Title: LOC_Os03g57040, AP complex subunit sigma, Oryza sativa

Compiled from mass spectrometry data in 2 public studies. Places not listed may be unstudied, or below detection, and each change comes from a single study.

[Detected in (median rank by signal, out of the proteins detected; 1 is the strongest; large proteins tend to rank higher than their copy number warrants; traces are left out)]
• shoot | #2300 of 4300 (1 study)
• shoot (Oryza sativa with Rhizoctonia solani) | #2300 of 4300 (1 study)
• leaf | #4000 of 6200 (1 study)